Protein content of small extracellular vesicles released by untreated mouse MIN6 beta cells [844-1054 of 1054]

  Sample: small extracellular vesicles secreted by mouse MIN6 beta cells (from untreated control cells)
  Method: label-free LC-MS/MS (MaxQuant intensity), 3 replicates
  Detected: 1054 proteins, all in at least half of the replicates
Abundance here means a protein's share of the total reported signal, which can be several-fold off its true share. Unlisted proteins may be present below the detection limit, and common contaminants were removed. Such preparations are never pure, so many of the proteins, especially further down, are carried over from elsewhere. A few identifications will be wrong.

gene,accession,description,amount (ppm),detected in
Pkdcc,Q5RJI4,Extracellular tyrosine-protein kinase PKDCC,30,2/3
Colec10,Q8CF98,Collectin-10,30,2/3
Gsk3b,Q9WV60,Glycogen synthase kinase-3 beta,30,2/3
Gart,Q64737,Trifunctional purine biosynthetic protein adenosine-3,30,3/3
Lta4h,P24527,Leukotriene A-4 hydrolase,29,2/3
Kras/Nras/Hras,P32883,GTPase KRas,29,3/3
Xpnpep1,Q6P1B1,Xaa-Pro aminopeptidase 1,29,3/3
Ddb1,Q3U1J4,DNA damage-binding protein 1,29,2/3
Chmp5,Q9D7S9,Charged multivesicular body protein 5,29,2/3
Psmd8,Q9CX56,26S proteasome non-ATPase regulatory subunit 8,29,2/3
Tkfc,Q8VC30,Triokinase/FMN cyclase,29,3/3
Psma2,P49722,Proteasome subunit alpha type-2,28,2/3
Prpsap1,Q9D0M1,Phosphoribosyl pyrophosphate synthase-associated protein 1,28,2/3
Brox,Q8K2Q7,BRO1 domain-containing protein BROX,28,2/3
Snrpe,P62305,Small nuclear ribonucleoprotein E,28,3/3
Parp1,P11103,Poly [ADP-ribose] polymerase 1,28,2/3
Prpf4,Q9DAW6,U4/U6 small nuclear ribonucleoprotein Prp4,27,3/3
Nudt5,Q9JKX6,ADP-sugar pyrophosphatase,27,2/3
Snrpb2,Q9CQI7,U2 small nuclear ribonucleoprotein B'',27,2/3
Srp14,P16254,Signal recognition particle 14 kDa protein,27,2/3
FAM120A,Q6A0A9,Constitutive coactivator of PPAR-gamma-like protein 1,27,2/3
Atp6v1h,Q8BVE3,V-type proton ATPase subunit H,27,2/3
Arf6,P62331,ADP-ribosylation factor 6,27,3/3
Smarca4,Q3TKT4,SWI/SNF-related matrix-associated actin-dependent regulator of chromatin subfamily A member 4,27,2/3
Npm3,Q9CPP0,Nucleoplasmin-3,27,2/3
Lyplal1,Q3UFF7,Lysophospholipase-like protein 1,26,2/3
Neo1,P97798,Neogenin,26,2/3
Dsp,E9Q557,Desmoplakin,26,2/3
Man1a1,P45700,"Mannosyl-oligosaccharide 1,2-alpha-mannosidase IA",26,2/3
Arcn1,Q5XJY5,Coatomer subunit delta,26,3/3
Cul4a,Q3TCH7,Cullin-4A,26,3/3
Vcl,Q64727,Vinculin,26,2/3
Cpsf2,O35218,Cleavage and polyadenylation specificity factor subunit 2,26,2/3
Memo1,Q91VH6,Protein MEMO1,26,2/3
Stub1,Q9WUD1,E3 ubiquitin-protein ligase CHIP,25,3/3
Gss,P51855,Glutathione synthetase,25,3/3
Psip1,Q99JF8,PC4 and SFRS1-interacting protein,25,3/3
Ca3,P16015,Carbonic anhydrase 3,25,3/3
Gfus,P23591,GDP-L-fucose synthase,25,2/3
Tnpo1,Q8BFY9,Transportin-1,25,2/3
Sec22b,O08547,Vesicle-trafficking protein SEC22b,24,2/3
Ptgr2,Q8VDQ1,Prostaglandin reductase 2,24,3/3
Naa50,Q6PGB6,N-alpha-acetyltransferase 50,24,2/3
Fkbp1a,P26883,Peptidyl-prolyl cis-trans isomerase FKBP1A,24,2/3
Actn1,Q7TPR4,Alpha-actinin-1,23,3/3
Parp14,Q2EMV9,Protein mono-ADP-ribosyltransferase PARP14,23,2/3
Lman2,Q9DBH5,Vesicular integral-membrane protein VIP36,23,2/3
Arl1,P61211,ADP-ribosylation factor-like protein 1,23,2/3
Polr2b,Q8CFI7,DNA-directed RNA polymerase II subunit RPB2,23,3/3
Snrpd2,P62317,Small nuclear ribonucleoprotein Sm D2,23,2/3
Nckap1,P28660,Nck-associated protein 1,23,3/3
G3bp1,P97855,Ras GTPase-activating protein-binding protein 1,22,2/3
Lamp2,P17047,Lysosome-associated membrane glycoprotein 2,22,3/3
Hat1,Q8BY71,Histone acetyltransferase type B catalytic subunit,22,2/3
Smarcc2/Smarcc1,Q6PDG5,SWI/SNF complex subunit SMARCC2,22,3/3
Syn1,O88935,Synapsin-1,22,2/3
Snx6,Q6P8X1,Sorting nexin-6,22,3/3
Fat4,Q2PZL6,Protocadherin Fat 4,22,2/3
Atrx,Q61687,Transcriptional regulator ATRX,21,2/3
Psmb5,O55234,Proteasome subunit beta type-5,21,2/3
Prp4k,Q61136,Serine/threonine-protein kinase PRP4 homolog,21,2/3
Stard10,Q9JMD3,START domain-containing protein 10,21,3/3
Sf3b6,P59708,Splicing factor 3B subunit 6,21,3/3
Usp14,Q9JMA1,Ubiquitin carboxyl-terminal hydrolase 14,21,2/3
Hmgcs1,Q8JZK9,"Hydroxymethylglutaryl-CoA synthase, cytoplasmic",21,2/3
Ap2a1,P17426,AP-2 complex subunit alpha-1,21,3/3
Cbs,Q91WT9,Cystathionine beta-synthase,21,3/3
Pycr3,Q9DCC4,Pyrroline-5-carboxylate reductase 3,20,2/3
Tars1,Q9D0R2,"Threonine--tRNA ligase 1, cytoplasmic",20,2/3
Cox6a1,P43024,"Cytochrome c oxidase subunit 6A1, mitochondrial",20,3/3
Col1a1,P11087,Collagen alpha-1(I) chain,20,2/3
Pafah1b1,P63005,Platelet-activating factor acetylhydrolase IB subunit beta,20,2/3
Psmb3,Q9R1P1,Proteasome subunit beta type-3,20,3/3
Akt2,Q60823,RAC-beta serine/threonine-protein kinase,20,3/3
Eif4g1,Q6NZJ6,Eukaryotic translation initiation factor 4 gamma 1,20,2/3
Pcyt2,Q922E4,Ethanolamine-phosphate cytidylyltransferase,20,2/3
Snrpa1,P57784,U2 small nuclear ribonucleoprotein A',20,2/3
Rab10,P61027,Ras-related protein Rab-10,20,2/3
Syt2,P46097,Synaptotagmin-2,20,2/3
Ttll12,Q3UDE2,Tubulin--tyrosine ligase-like protein 12,19,3/3
Ppp6c,Q9CQR6,Serine/threonine-protein phosphatase 6 catalytic subunit,19,2/3
Atp6v1g1,Q9CR51,V-type proton ATPase subunit G 1,19,2/3
Ppp2r2a,Q6P1F6,Serine/threonine-protein phosphatase 2A 55 kDa regulatory subunit B alpha isoform,19,3/3
Ddah2,Q99LD8,Putative hydrolase DDAH2,19,2/3
Nucb1,Q02819,Nucleobindin-1,19,2/3
Lsm6,P62313,U6 snRNA-associated Sm-like protein LSm6,19,2/3
Ints3,Q7TPD0,Integrator complex subunit 3,19,3/3
Ppp1cc,P63087,Serine/threonine-protein phosphatase PP1-gamma catalytic subunit,18,2/3
Pgls,Q9CQ60,6-phosphogluconolactonase,18,2/3
Sema7a,Q9QUR8,Semaphorin-7A,18,2/3
Eif4g2,Q62448,Eukaryotic translation initiation factor 4 gamma 2,18,3/3
Glod4,Q9CPV4,Glyoxalase domain-containing protein 4,17,2/3
Aspn,Q99MQ4,Asporin,17,3/3
Pmm2,Q9Z2M7,Phosphomannomutase 2,17,2/3
Tigar,Q8BZA9,"Fructose-2,6-bisphosphatase TIGAR",17,2/3
Surf2,P09926,Surfeit locus protein 2,17,2/3
Wdr82,Q8BFQ4,WD repeat-containing protein 82,17,2/3
Pcdhb14,Q6PB90,Protocadherin beta-14,16,2/3
Arl6ip1,Q9JKW0,ADP-ribosylation factor-like protein 6-interacting protein 1,16,2/3
Cyp19a1,P28649,Aromatase,16,2/3
Nt5c2,Q3V1L4,Cytosolic purine 5'-nucleotidase,16,3/3
Tomm34,Q9CYG7,Mitochondrial import receptor subunit TOM34,16,2/3
Ppp2r5c,Q60996,Serine/threonine-protein phosphatase 2A 56 kDa regulatory subunit gamma isoform,16,3/3
Syncrip,Q7TMK9,Heterogeneous nuclear ribonucleoprotein Q,16,2/3
Robo2/Robo1,Q7TPD3,Roundabout homolog 2,16,2/3
Vapb,Q9QY76,Vesicle-associated membrane protein-associated protein B,16,2/3
H2-K1,P01901,"H-2 class I histocompatibility antigen, K-B alpha chain",15,2/3
Ppid,Q9CR16,Peptidyl-prolyl cis-trans isomerase D,15,3/3
Pfn2,Q9JJV2,Profilin-2,15,2/3
Inpp4a,Q9EPW0,Inositol polyphosphate-4-phosphatase type I A,15,2/3
Rtn4,Q99P72,Reticulon-4,15,2/3
Glp1r,O35659,Glucagon-like peptide 1 receptor,14,3/3
Aimp1,P31230,Aminoacyl tRNA synthase complex-interacting multifunctional protein 1,14,2/3
Yars1,Q91WQ3,"Tyrosine--tRNA ligase, cytoplasmic",14,3/3
Pklr,P53657,Pyruvate kinase PKLR,14,2/3
Ctc1,Q5SUQ9,CST complex subunit CTC1,14,2/3
Tom1,O88746,Target of Myb1 membrane trafficking protein,14,2/3
Aacs,Q9D2R0,Acetoacetyl-CoA synthetase,14,3/3
Pgm3,Q9CYR6,Phosphoacetylglucosamine mutase,14,2/3
Dazap1,Q9JII5,DAZ-associated protein 1,14,2/3
Myg1,Q9JK81,MYG1 exonuclease,14,2/3
Rbm17,Q8JZX4,Splicing factor 45,13,2/3
Tmem30a,Q8VEK0,Cell cycle control protein 50A,13,2/3
Psme2,P97372,Proteasome activator complex subunit 2,13,3/3
Uchl5,Q9WUP7,Ubiquitin carboxyl-terminal hydrolase isozyme L5,13,2/3
S100a11,P50543,Protein S100-A11,13,2/3
P4hb,P09103,Protein disulfide-isomerase,13,3/3
Ext2,P70428,Exostosin-2,13,2/3
Xpo7,Q9EPK7,Exportin-7,13,3/3
Snx12,O70493,Sorting nexin-12,13,2/3
Rbbp6,P97868,E3 ubiquitin-protein ligase RBBP6,12,2/3
Ubl5,Q9EPV8,Ubiquitin-like protein 5,12,2/3
Prmt5,Q8CIG8,Protein arginine N-methyltransferase 5,12,2/3
Fn3krp,Q8K274,Ketosamine-3-kinase,12,2/3
Tspan9,Q8BJU2,Tetraspanin-9,12,2/3
Tmed2,Q9R0Q3,Transmembrane emp24 domain-containing protein 2,12,2/3
Urod,P70697,Uroporphyrinogen decarboxylase,12,2/3
Smchd1,Q6P5D8,Structural maintenance of chromosomes flexible hinge domain-containing protein 1,12,2/3
Dpysl5,Q9EQF6,Dihydropyrimidinase-related protein 5,11,2/3
Aldh8a1,Q8BH00,2-aminomuconic semialdehyde dehydrogenase,11,2/3
C1qtnf3,Q9ES30,Complement C1q tumor necrosis factor-related protein 3,11,2/3
Ube4b,Q9ES00,Ubiquitin conjugation factor E4 B,11,3/3
Bhmt,O35490,Betaine--homocysteine S-methyltransferase 1,11,2/3
Smpd1,Q04519,Sphingomyelin phosphodiesterase,11,2/3
Prpf38b,Q80SY5,Pre-mRNA-splicing factor 38B,11,2/3
Mtmr7,Q9Z2C9,Phosphatidylinositol-3-phosphate phosphatase MTMR7,10,2/3
Naxe,Q8K4Z3,NAD(P)H-hydrate epimerase,10,2/3
Bpgm,P15327,Bisphosphoglycerate mutase,9.9,2/3
Flnb,Q80X90,Filamin-B,9.9,2/3
Galk2,Q68FH4,N-acetylgalactosamine kinase,9.7,2/3
Stat3,P42227,Signal transducer and activator of transcription 3,9.7,2/3
Lrrc40,Q9CRC8,Leucine-rich repeat-containing protein 40,9.6,2/3
Ddx39a,Q8VDW0,ATP-dependent RNA helicase DDX39A,9.5,2/3
Vac14,Q80WQ2,Protein VAC14 homolog,9.4,2/3
Nrp1,P97333,Neuropilin-1,9.2,2/3
Sart3,Q9JLI8,"Spliceosome associated factor 3, U4/U6 recycling protein",9.1,3/3
Vps51,Q3UVL4,Vacuolar protein sorting-associated protein 51 homolog,9,2/3
Scyl1,Q9EQC5,N-terminal kinase-like protein,9,2/3
Msh6,P54276,DNA mismatch repair protein Msh6,9,2/3
Dop1b,Q3UHQ6,Protein DOP1B,8.9,2/3
Ak1,Q9R0Y5,Adenylate kinase isoenzyme 1,8.9,2/3
Nploc4,P60670,Nuclear protein localization protein 4 homolog,8.7,2/3
Gclc,P97494,Glutamate--cysteine ligase catalytic subunit,8.7,2/3
Pafah1b3,Q61205,Platelet-activating factor acetylhydrolase IB subunit alpha1,8.7,2/3
Ppil1,Q9D0W5,Peptidyl-prolyl cis-trans isomerase-like 1,8.5,2/3
Usp15,Q8R5H1,Ubiquitin carboxyl-terminal hydrolase 15,8.3,3/3
Gnaq,P21279,Guanine nucleotide-binding protein G(q) subunit alpha,8.2,2/3
Pak2,Q8CIN4,Serine/threonine-protein kinase PAK 2,8,3/3
Stk26/Stk25/Stk24,Q99JT2,Serine/threonine-protein kinase 26,7.9,2/3
Rap2c/Rap2a/Rap2b,Q8BU31,Ras-related protein Rap-2c,7.9,2/3
Kdm1a,Q6ZQ88,Lysine-specific histone demethylase 1A,7.9,2/3
Rdx,P26043,Radixin,7.8,2/3
Phf5a,P83870,PHD finger-like domain-containing protein 5A,7.8,2/3
Ilf2,Q9CXY6,Interleukin enhancer-binding factor 2,7.8,2/3
Psma4,Q9R1P0,Proteasome subunit alpha type-4,7.8,2/3
Syt5,Q9R0N5,Synaptotagmin-5,7.7,2/3
Olfml3,Q8BK62,Olfactomedin-like protein 3,7.7,2/3
Cars1,Q9ER72,"Cysteine--tRNA ligase, cytoplasmic",7.6,3/3
Carm1,Q9WVG6,Histone-arginine methyltransferase CARM1,7.6,2/3
Coro1b,Q9WUM3,Coronin-1B,7.5,2/3
Coro7,Q9D2V7,Coronin-7,7.3,2/3
Dnmt1,P13864,DNA (cytosine-5)-methyltransferase 1,7.1,2/3
Eif2b2,Q99LD9,Translation initiation factor eIF2B subunit beta,7,2/3
Ipo4,Q8VI75,Importin-4,6.9,2/3
Rheb,Q921J2,GTP-binding protein Rheb,6.8,2/3
Naxd,Q9CZ42,ATP-dependent (S)-NAD(P)H-hydrate dehydratase,6.8,2/3
Ddx19a,Q61655,ATP-dependent RNA helicase DDX19A,6.8,2/3
Tnpo3,Q6P2B1,Transportin-3,6.7,2/3
Rabl6,Q5U3K5,Rab-like protein 6,6.5,3/3
Ckap5,A2AGT5,Cytoskeleton-associated protein 5,6.4,2/3
Ncaph,Q8C156,Condensin complex subunit 2,6.4,2/3
Nefm,P08553,Neurofilament medium polypeptide,6.2,3/3
Ecpas,Q6PDI5,Proteasome adapter and scaffold protein ECM29,5.8,2/3
Sae1,Q9R1T2,SUMO-activating enzyme subunit 1,5.7,2/3
Hdlbp,Q8VDJ3,Vigilin,5.7,2/3
Ap1b1,O35643,AP-1 complex subunit beta-1,5.6,2/3
Thoc5,Q8BKT7,THO complex subunit 5 homolog,5.6,2/3
Dkc1,Q9ESX5,H/ACA ribonucleoprotein complex subunit DKC1,5.6,2/3
Camk2d,Q6PHZ2,Calcium/calmodulin-dependent protein kinase type II subunit delta,5.5,3/3
Vbp1,P61759,Prefoldin subunit 3,5.4,2/3
Lrrc57,Q9D1G5,Leucine-rich repeat-containing protein 57,5.2,2/3
Ints5,Q8CHT3,Integrator complex subunit 5,5.1,2/3
Ppp1r12a,Q9DBR7,Protein phosphatase 1 regulatory subunit 12A,5,2/3
Hpca/Hpcal1/Ncald,P84075,Neuron-specific calcium-binding protein hippocalcin,4.7,2/3
Clasp1,Q80TV8,CLIP-associating protein 1,4.5,2/3
Qpct,Q9CYK2,Glutaminyl-peptide cyclotransferase,4.3,2/3
Ppp6r3,Q922D4,Serine/threonine-protein phosphatase 6 regulatory subunit 3,4.2,2/3
Msi2,Q920Q6,RNA-binding protein Musashi homolog 2,4.2,2/3
Gapvd1,Q6PAR5,GTPase-activating protein and VPS9 domain-containing protein 1,4.2,2/3
Fh,P97807,"Fumarate hydratase, mitochondrial",3.8,2/3
Metap1,Q8BP48,Methionine aminopeptidase 1,3.8,2/3